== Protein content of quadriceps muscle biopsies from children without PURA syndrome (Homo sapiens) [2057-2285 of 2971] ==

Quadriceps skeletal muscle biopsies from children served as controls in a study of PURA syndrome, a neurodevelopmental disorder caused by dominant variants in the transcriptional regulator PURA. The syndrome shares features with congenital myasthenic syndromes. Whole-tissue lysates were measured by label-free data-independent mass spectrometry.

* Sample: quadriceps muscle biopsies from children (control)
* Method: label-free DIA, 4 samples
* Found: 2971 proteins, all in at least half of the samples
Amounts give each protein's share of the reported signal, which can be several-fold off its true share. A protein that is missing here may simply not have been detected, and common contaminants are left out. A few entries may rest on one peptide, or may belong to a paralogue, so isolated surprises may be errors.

2057. Small ribosomal subunit protein uS17m (MRPS17) [Q9Y2R5] — 4.6 ppm
2058. 26S proteasome non-ATPase regulatory subunit 4 (PSMD4) [P55036] — 4.6 ppm
2059. Cathepsin Z (CTSZ) [Q9UBR2] — 4.6 ppm, found in 3 of 4
2060. Translation initiation factor eIF2B subunit beta (EIF2B2) [P49770] — 4.5 ppm
2061. Ras-related protein Rap-2b (RAP2B) [P61225] — 4.5 ppm
2062. ABC-type organic anion transporter ABCA8 (ABCA8) [O94911] — 4.5 ppm, found in 3 of 4
2063. 3'(2'),5'-bisphosphate nucleotidase 1 (BPNT1) [O95861] — 4.5 ppm
2064. Glycogen synthase kinase-3 beta (GSK3B) [P49841] — 4.5 ppm
2065. Cytochrome c oxidase subunit 3 (MT-CO3) [P00414] — 4.5 ppm, found in 3 of 4
2066. Obscurin-like protein 1 (OBSL1) [O75147] — 4.5 ppm, found in 3 of 4
2067. Perilipin-1 (PLIN1) [O60240] — 4.5 ppm
2068. N-acetylneuraminate-9-phosphate synthase (NANS) [Q9NR45] — 4.5 ppm
2069. Large ribosomal subunit protein bL12m (MRPL12) [P52815] — 4.5 ppm
2070. Actin-histidine N-methyltransferase (SETD3) [Q86TU7] — 4.5 ppm
2071. Splicing factor 3B subunit 3 (SF3B3) [Q15393] — 4.5 ppm
2072. Protein lifeguard 3 (TMBIM1) [Q969X1] — 4.5 ppm, found in 3 of 4
2073. BRISC complex subunit Abraxas 2 (ABRAXAS2) [Q15018] — 4.5 ppm
2074. KH domain-containing, RNA-binding, signal transduction-associated protein 1 (KHDRBS1) [Q07666] — 4.5 ppm, found in 3 of 4
2075. NFU1 iron-sulfur cluster scaffold homolog, mitochondrial (NFU1) [Q9UMS0] — 4.5 ppm
2076. Mesencephalic astrocyte-derived neurotrophic factor (MANF) [P55145] — 4.5 ppm
2077. Palmitoyl-protein thioesterase ABHD10, mitochondrial (ABHD10) [Q9NUJ1] — 4.5 ppm
2078. Maleylacetoacetate isomerase (GSTZ1) [O43708] — 4.5 ppm
2079. Large ribosomal subunit protein mL41 (MRPL41) [Q8IXM3] — 4.5 ppm
2080. Protein transport protein Sec24C (SEC24C) [P53992] — 4.5 ppm
2081. Nucleobindin-1 (NUCB1) [Q02818] — 4.5 ppm
2082. Protein kinase C theta type (PRKCQ) [Q04759] — 4.5 ppm
2083. Small ribosomal subunit protein mS29 (DAP3) [P51398] — 4.5 ppm
2084. Ubiquilin-1 (UBQLN1) [Q9UMX0] — 4.5 ppm
2085. Sideroflexin-3 (SFXN3) [Q9BWM7] — 4.4 ppm
2086. Copper transport protein ATOX1 (ATOX1) [O00244] — 4.4 ppm, found in 3 of 4
2087. Damage-control phosphatase ARMT1 (ARMT1) [Q9H993] — 4.4 ppm
2088. Rab GTPase-binding effector protein 1 (RABEP1) [Q15276] — 4.4 ppm, found in 3 of 4
2089. Fructose-2,6-bisphosphatase TIGAR (TIGAR) [Q9NQ88] — 4.4 ppm, found in 3 of 4
2090. Probable aminopeptidase NPEPL1 (NPEPL1) [Q8NDH3] — 4.4 ppm
2091. dCTP pyrophosphatase 1 (DCTPP1) [Q9H773] — 4.4 ppm, found in 3 of 4
2092. Golgi-associated plant pathogenesis-related protein 1 (GLIPR2) [Q9H4G4] — 4.4 ppm
2093. SH2/SH3 adapter protein NCK1 (NCK1) [P16333] — 4.4 ppm
2094. Enoyl-CoA hydratase domain-containing protein 2, mitochondrial (ECHDC2) [Q86YB7] — 4.3 ppm
2095. Complex III assembly factor LYRM7 (LYRM7) [Q5U5X0] — 4.3 ppm, found in 3 of 4
2096. Alpha-actinin-1 (ACTN1) [P12814] — 4.3 ppm
2097. ER membrane protein complex subunit 3 (EMC3) [Q9P0I2] — 4.3 ppm
2098. D-2-hydroxyglutarate dehydrogenase, mitochondrial (D2HGDH) [Q8N465] — 4.3 ppm
2099. ATP synthase peripheral stalk subunit F6, mitochondrial (ATP5PF) [P18859] — 4.3 ppm
2100. Guanine nucleotide-exchange factor SEC12 (PREB) [Q9HCU5] — 4.3 ppm
2101. Sodium channel regulatory subunit beta-1 (SCN1B) [Q07699] — 4.3 ppm
2102. Acidic leucine-rich nuclear phosphoprotein 32 family member E (ANP32E) [Q9BTT0] — 4.3 ppm
2103. Protein transport protein Sec23B (SEC23B) [Q15437] — 4.3 ppm
2104. Small nuclear ribonucleoprotein F (SNRPF) [P62306] — 4.3 ppm, found in 3 of 4
2105. Echinoderm microtubule-associated protein-like 2 (EML2) [O95834] — 4.3 ppm
2106. Nestin (NES) [P48681] — 4.3 ppm
2107. Syntaxin-7 (STX7) [O15400] — 4.3 ppm
2108. Complex I assembly factor ACAD9, mitochondrial (ACAD9) [Q9H845] — 4.3 ppm
2109. Plasma membrane calcium-transporting ATPase 4 (ATP2B4) [P23634] — 4.3 ppm
2110. 2',3'-cyclic-nucleotide 3'-phosphodiesterase (CNP) [P09543] — 4.2 ppm
2111. Aquaporin-1 (AQP1) [P29972] — 4.2 ppm
2112. Sideroflexin-1 (SFXN1) [Q9H9B4] — 4.2 ppm
2113. Mannosyl-oligosaccharide glucosidase (MOGS) [Q13724] — 4.2 ppm
2114. Heterogeneous nuclear ribonucleoprotein R (HNRNPR) [O43390] — 4.2 ppm
2115. Holocytochrome c-type synthase (HCCS) [P53701] — 4.2 ppm
2116. Transmembrane emp24 domain-containing protein 7 (TMED7) [Q9Y3B3] — 4.2 ppm
2117. Adipocyte enhancer-binding protein 1 (AEBP1) [Q8IUX7] — 4.2 ppm, found in 3 of 4
2118. Probable D-lactate dehydrogenase, mitochondrial (LDHD) [Q86WU2] — 4.2 ppm
2119. Carboxypeptidase B2 (CPB2) [Q96IY4] — 4.2 ppm
2120. Thimet oligopeptidase (THOP1) [P52888] — 4.2 ppm
2121. Methyltransferase-like 26 (METTL26) [Q96S19] — 4.2 ppm, found in 3 of 4
2122. Mitochondrial inner membrane m-AAA protease component paraplegin (SPG7) [Q9UQ90] — 4.2 ppm, found in 3 of 4
2123. Calcyclin-binding protein (CACYBP) [Q9HB71] — 4.1 ppm
2124. DAZ-associated protein 1 (DAZAP1) [Q96EP5] — 4.1 ppm
2125. Large proline-rich protein BAG6 (BAG6) [P46379] — 4.1 ppm
2126. Glutamine synthetase (GLUL) [P15104] — 4.1 ppm
2127. Ribosome-recycling factor, mitochondrial (MRRF) [Q96E11] — 4.1 ppm, found in 3 of 4
2128. E3 ubiquitin-protein ligase HUWE1 (HUWE1) [Q7Z6Z7] — 4.1 ppm
2129. Immunoglobulin heavy variable 3-49 (IGHV3-49) [A0A0A0MS15] — 4.1 ppm, found in 2 of 4
2130. Transmembrane emp24 domain-containing protein 2 (TMED2) [Q15363] — 4.1 ppm
2131. Aminoacyl tRNA synthase complex-interacting multifunctional protein 2 (AIMP2) [Q13155] — 4.1 ppm
2132. Glutathione S-transferase theta-2 (GSTT2/GSTT2B) [P0CG29] — 4.1 ppm, found in 3 of 4
2133. DnaJ homolog subfamily B member 11 (DNAJB11) [Q9UBS4] — 4.1 ppm, found in 3 of 4
2134. Scaffold attachment factor B2 (SAFB2) [Q14151] — 4.1 ppm
2135. Ubiquitin carboxyl-terminal hydrolase 47 (USP47) [Q96K76] — 4.1 ppm
2136. Catenin delta-1 (CTNND1) [O60716] — 4.1 ppm
2137. Catenin beta-1 (CTNNB1) [P35222] — 4.1 ppm
2138. Heterogeneous nuclear ribonucleoprotein U-like protein 1 (HNRNPUL1) [Q9BUJ2] — 4.1 ppm
2139. Triokinase/FMN cyclase (TKFC) [Q3LXA3] — 4.1 ppm
2140. Serine--tRNA ligase, mitochondrial (SARS2) [Q9NP81] — 4.1 ppm
2141. Leucyl-cystinyl aminopeptidase (LNPEP) [Q9UIQ6] — 4 ppm
2142. Transformer-2 protein homolog beta (TRA2B) [P62995] — 4 ppm, found in 3 of 4
2143. Major facilitator superfamily domain-containing protein 10 (MFSD10) [Q14728] — 4 ppm
2144. Bifunctional epoxide hydrolase 2 (EPHX2) [P34913] — 4 ppm
2145. Prefoldin subunit 5 (PFDN5) [Q99471] — 4 ppm, found in 3 of 4
2146. Parvalbumin alpha (PVALB) [P20472] — 4 ppm
2147. Small ubiquitin-related modifier 1 (SUMO1) [P63165] — 4 ppm, found in 2 of 4
2148. Small ribosomal subunit protein mS27 (MRPS27) [Q92552] — 4 ppm
2149. Heat shock 70 kDa protein 12B (HSPA12B) [Q96MM6] — 4 ppm
2150. Mothers against decapentaplegic homolog 2 (SMAD2) [Q15796] — 4 ppm
2151. Developmentally-regulated GTP-binding protein 2 (DRG2) [P55039] — 4 ppm
2152. Hypoxia up-regulated protein 1 (HYOU1) [Q9Y4L1] — 4 ppm
2153. 3-oxoacyl-[acyl-carrier-protein] reductase (CBR4) [Q8N4T8] — 4 ppm
2154. EH domain-containing protein 4 (EHD4) [Q9H223] — 4 ppm
2155. U6 snRNA-associated Sm-like protein LSm3 (LSM3) [P62310] — 4 ppm, found in 3 of 4
2156. Alanyl-tRNA editing protein Aarsd1 (AARSD1) [Q9BTE6] — 4 ppm
2157. NPC intracellular cholesterol transporter 2 (NPC2) [P61916] — 4 ppm, found in 3 of 4
2158. Endophilin-B1 (SH3GLB1) [Q9Y371] — 4 ppm
2159. ER membrane protein complex subunit 1 (EMC1) [Q8N766] — 4 ppm
2160. Eukaryotic translation initiation factor 2A (EIF2A) [Q9BY44] — 3.9 ppm
2161. Tumor protein D53 (TPD52L1) [Q16890] — 3.9 ppm, found in 3 of 4
2162. FAS-associated factor 1 (FAF1) [Q9UNN5] — 3.9 ppm
2163. Plastin-2 (LCP1) [P13796] — 3.9 ppm
2164. Semaphorin-3C (SEMA3C) [Q99985] — 3.9 ppm
2165. Cytochrome c oxidase assembly factor 3 homolog, mitochondrial (COA3) [Q9Y2R0] — 3.9 ppm
2166. Stalled ribosome sensor GCN1 (GCN1) [Q92616] — 3.9 ppm
2167. Mitochondrial chaperone BCS1 (BCS1L) [Q9Y276] — 3.9 ppm
2168. Small ribosomal subunit protein mS22 (MRPS22) [P82650] — 3.9 ppm
2169. Diphosphoinositol polyphosphate phosphohydrolase 2 (NUDT4) [Q9NZJ9] — 3.9 ppm, found in 3 of 4
2170. Large ribosomal subunit protein mL64 (GADD45GIP1) [Q8TAE8] — 3.9 ppm
2171. Choline-phosphate cytidylyltransferase A (PCYT1A) [P49585] — 3.9 ppm
2172. Casein kinase I isoform alpha (CSNK1A1) [P48729] — 3.9 ppm, found in 3 of 4
2173. 182 kDa tankyrase-1-binding protein (TNKS1BP1) [Q9C0C2] — 3.9 ppm
2174. Protein MEMO1 (MEMO1) [Q9Y316] — 3.9 ppm
2175. Actin-related protein 10 (ACTR10) [Q9NZ32] — 3.9 ppm
2176. Persulfide dioxygenase ETHE1, mitochondrial (ETHE1) [O95571] — 3.9 ppm, found in 2 of 4
2177. Microfibrillar-associated protein 2 (MFAP2) [P55001] — 3.9 ppm
2178. S-methyl-5'-thioadenosine phosphorylase (MTAP) [Q13126] — 3.9 ppm
2179. ATP-dependent Clp protease proteolytic subunit, mitochondrial (CLPP) [Q16740] — 3.9 ppm
2180. Golgi resident protein GCP60 (ACBD3) [Q9H3P7] — 3.9 ppm
2181. Glutathione S-transferase Mu 4 (GSTM4) [Q03013] — 3.8 ppm, found in 3 of 4
2182. Ethylmalonyl-CoA decarboxylase (ECHDC1) [Q9NTX5] — 3.8 ppm
2183. Branched-chain alpha-ketoacid dehydrogenase kinase (BCKDK) [O14874] — 3.8 ppm, found in 3 of 4
2184. Phosphatidylinositol transfer protein alpha isoform (PITPNA) [Q00169] — 3.8 ppm
2185. Cardiac-enriched FHL2-interacting protein (CEFIP) [Q711Q0] — 3.8 ppm
2186. Inorganic pyrophosphatase (PPA1) [Q15181] — 3.8 ppm
2187. UAP56-interacting factor (FYTTD1) [Q96QD9] — 3.8 ppm, found in 3 of 4
2188. Nuclear mitotic apparatus protein 1 (NUMA1) [Q14980] — 3.8 ppm
2189. Transmembrane protein 126A (TMEM126A) [Q9H061] — 3.8 ppm
2190. Signal transducing adapter molecule 1 (STAM) [Q92783] — 3.8 ppm
2191. ATP-citrate synthase (ACLY) [P53396] — 3.8 ppm, found in 3 of 4
2192. N-acylneuraminate cytidylyltransferase (CMAS) [Q8NFW8] — 3.8 ppm
2193. Heterogeneous nuclear ribonucleoprotein A/B (HNRNPAB) [Q99729] — 3.8 ppm
2194. Large ribosomal subunit protein mL39 (MRPL39) [Q9NYK5] — 3.8 ppm
2195. Nuclear migration protein nudC (NUDC) [Q9Y266] — 3.8 ppm
2196. Lipoma-preferred partner (LPP) [Q93052] — 3.8 ppm
2197. RNA-binding protein 39 (RBM39) [Q14498] — 3.8 ppm
2198. Kallistatin (SERPINA4) [P29622] — 3.8 ppm, found in 3 of 4
2199. Methionine-R-sulfoxide reductase B2, mitochondrial (MSRB2) [Q9Y3D2] — 3.8 ppm
2200. Neutral cholesterol ester hydrolase 1 (NCEH1) [Q6PIU2] — 3.8 ppm
2201. ADP-ribose pyrophosphatase, mitochondrial (NUDT9) [Q9BW91] — 3.7 ppm
2202. Nck-associated protein 1 (NCKAP1) [Q9Y2A7] — 3.7 ppm
2203. Chitinase domain-containing protein 1 (CHID1) [Q9BWS9] — 3.7 ppm
2204. Pyridoxal phosphate homeostasis protein (PLPBP) [O94903] — 3.7 ppm
2205. Chromobox protein homolog 1 (CBX1) [P83916] — 3.7 ppm
2206. Pyruvate dehydrogenase phosphatase regulatory subunit, mitochondrial (PDPR) [Q8NCN5] — 3.7 ppm
2207. Guanine nucleotide-binding protein G(q) subunit alpha (GNAQ) [P50148] — 3.7 ppm, found in 3 of 4
2208. Acylglycerol kinase, mitochondrial (AGK) [Q53H12] — 3.7 ppm
2209. Protein NDRG1 (NDRG1) [Q92597] — 3.7 ppm, found in 3 of 4
2210. Integrin alpha-6 (ITGA6) [P23229] — 3.7 ppm
2211. GTPase-activating protein and VPS9 domain-containing protein 1 (GAPVD1) [Q14C86] — 3.7 ppm, found in 3 of 4
2212. Chromobox protein homolog 3 (CBX3) [Q13185] — 3.7 ppm
2213. Peptidyl-prolyl cis-trans isomerase-like 1 (PPIL1) [Q9Y3C6] — 3.7 ppm
2214. Cytoplasmic FMR1-interacting protein 1 (CYFIP1) [Q7L576] — 3.7 ppm, found in 3 of 4
2215. Gephyrin (GPHN) [Q9NQX3] — 3.7 ppm
2216. MYG1 exonuclease (MYG1) [Q9HB07] — 3.7 ppm, found in 3 of 4
2217. Large ribosomal subunit protein mL38 (MRPL38) [Q96DV4] — 3.7 ppm
2218. Prefoldin subunit 4 (PFDN4) [Q9NQP4] — 3.7 ppm
2219. Mannose-1-phosphate guanylyltransferase catalytic subunit beta (GMPPB) [Q9Y5P6] — 3.6 ppm, found in 3 of 4
2220. Glutathione hydrolase 5 proenzyme (GGT5) [P36269] — 3.6 ppm
2221. Complement C1r subcomponent (C1R) [P00736] — 3.6 ppm
2222. GTP-binding protein Rheb (RHEB) [Q15382] — 3.6 ppm
2223. Tyrosine-protein phosphatase non-receptor type 11 (PTPN11) [Q06124] — 3.6 ppm
2224. Large ribosomal subunit protein mL43 (MRPL43) [Q8N983] — 3.6 ppm
2225. Large ribosomal subunit protein mL49 (MRPL49) [Q13405] — 3.6 ppm, found in 3 of 4
2226. Metalloreductase STEAP4 (STEAP4) [Q687X5] — 3.6 ppm
2227. Large ribosomal subunit protein uL1m (MRPL1) [Q9BYD6] — 3.6 ppm
2228. Death domain-containing protein CRADD (CRADD) [P78560] — 3.6 ppm, found in 3 of 4
2229. Unconventional myosin-XVIIIb (MYO18B) [Q8IUG5] — 3.6 ppm
2230. E3 UFM1-protein ligase 1 (UFL1) [O94874] — 3.6 ppm
2231. Alkyldihydroxyacetonephosphate synthase, peroxisomal (AGPS) [O00116] — 3.6 ppm, found in 3 of 4
2232. Signal recognition particle receptor subunit beta (SRPRB) [Q9Y5M8] — 3.6 ppm
2233. Thioredoxin domain-containing protein 12 (TXNDC12) [O95881] — 3.6 ppm
2234. Calpastatin (CAST) [P20810] — 3.6 ppm
2235. G-rich sequence factor 1 (GRSF1) [Q12849] — 3.6 ppm, found in 3 of 4
2236. Myeloid-derived growth factor (MYDGF) [Q969H8] — 3.6 ppm
2237. Legumain (LGMN) [Q99538] — 3.6 ppm
2238. Vasodilator-stimulated phosphoprotein (VASP) [P50552] — 3.6 ppm
2239. Splicing factor 3B subunit 2 (SF3B2) [Q13435] — 3.5 ppm
2240. Caspase recruitment domain-containing protein 19 (CARD19) [Q96LW7] — 3.5 ppm, found in 3 of 4
2241. Magnesium-dependent phosphatase 1 (MDP1) [Q86V88] — 3.5 ppm, found in 3 of 4
2242. Transmembrane protein 70, mitochondrial (TMEM70) [Q9BUB7] — 3.5 ppm
2243. Kelch repeat and BTB domain-containing protein 12 (KBTBD12) [Q3ZCT8] — 3.5 ppm
2244. Signal peptide peptidase (HM13) [Q8TCT9] — 3.5 ppm
2245. Dolichol-phosphate mannosyltransferase subunit 1 (DPM1) [O60762] — 3.5 ppm, found in 3 of 4
2246. BRO1 domain-containing protein BROX (BROX) [Q5VW32] — 3.5 ppm
2247. E3 ubiquitin-protein ligase UBR4 (UBR4) [Q5T4S7] — 3.5 ppm
2248. Methylthioribulose-1-phosphate dehydratase (APIP) [Q96GX9] — 3.5 ppm
2249. MOB kinase activator 1B (MOB1B/MOB1A) [Q7L9L4] — 3.5 ppm
2250. Acyl carrier protein, mitochondrial (NDUFAB1) [O14561] — 3.5 ppm, found in 2 of 4
2251. LRP chaperone MESD (MESD) [Q14696] — 3.5 ppm
2252. Calponin-3 (CNN3) [Q15417] — 3.5 ppm, found in 2 of 4
2253. ADP-ribosylation factor-binding protein GGA1 (GGA1) [Q9UJY5] — 3.5 ppm, found in 3 of 4
2254. Small ribosomal subunit protein mS33 (MRPS33) [Q9Y291] — 3.5 ppm
2255. Succinyl-CoA:glutarate CoA-transferase (SUGCT) [Q9HAC7] — 3.5 ppm, found in 3 of 4
2256. Pleckstrin homology domain-containing family F member 1 (PLEKHF1) [Q96S99] — 3.5 ppm, found in 3 of 4
2257. Coatomer subunit gamma-1 (COPG1) [Q9Y678] — 3.5 ppm
2258. ER membrane protein complex subunit 2 (EMC2) [Q15006] — 3.4 ppm
2259. Apoptosis regulator BAX (BAX) [Q07812] — 3.4 ppm, found in 2 of 4
2260. Very-long-chain (3R)-3-hydroxyacyl-CoA dehydratase 3 (HACD3) [Q9P035] — 3.4 ppm, found in 3 of 4
2261. Protein canopy homolog 2 (CNPY2) [Q9Y2B0] — 3.4 ppm
2262. Prolow-density lipoprotein receptor-related protein 1 (LRP1) [Q07954] — 3.4 ppm, found in 3 of 4
2263. Dynactin subunit 5 (DCTN5) [Q9BTE1] — 3.4 ppm
2264. GH3 domain-containing protein (GHDC) [Q8N2G8] — 3.4 ppm, found in 2 of 4
2265. Ribosomal L1 domain-containing protein 1 (RSL1D1) [O76021] — 3.4 ppm, found in 3 of 4
2266. Mitochondrial import receptor subunit TOM22 homolog (TOMM22) [Q9NS69] — 3.4 ppm, found in 3 of 4
2267. Signal transducer and activator of transcription 3 (STAT3) [P40763] — 3.4 ppm
2268. Large ribosomal subunit protein mL62 (MRPL58) [Q14197] — 3.4 ppm
2269. Protein C19orf12 (C19orf12) [Q9NSK7] — 3.4 ppm, found in 3 of 4
2270. Inosine triphosphate pyrophosphatase (ITPA) [Q9BY32] — 3.4 ppm
2271. Nucleolar protein 56 (NOP56) [O00567] — 3.4 ppm
2272. Chaperone Ric-8A (RIC8A) [Q9NPQ8] — 3.4 ppm
2273. Splicing factor 3B subunit 1 (SF3B1) [O75533] — 3.4 ppm
2274. Anoctamin-6 (ANO6) [Q4KMQ2] — 3.4 ppm
2275. Protein tyrosine phosphatase type IVA 3 (PTP4A3) [O75365] — 3.4 ppm
2276. Small ribosomal subunit protein eS17 (RPS17) [P08708] — 3.4 ppm
2277. Nardilysin (NRDC) [O43847] — 3.3 ppm
2278. Complement C4-B (C4B) [P0C0L5] — 3.3 ppm, found in 3 of 4
2279. Spermine synthase (SMS) [P52788] — 3.3 ppm
2280. Scaffold attachment factor B1 (SAFB) [Q15424] — 3.3 ppm
2281. Immunity-related GTPase family Q protein (IRGQ) [Q8WZA9] — 3.3 ppm
2282. Palmitoyl-protein thioesterase 1 (PPT1) [P50897] — 3.3 ppm
2283. Iron-sulfur clusters transporter ABCB7, mitochondrial (ABCB7) [O75027] — 3.3 ppm
2284. KN motif and ankyrin repeat domain-containing protein 2 (KANK2) [Q63ZY3] — 3.3 ppm, found in 3 of 4
2285. Structural maintenance of chromosomes protein 3 (SMC3) [Q9UQE7] — 3.3 ppm, found in 3 of 4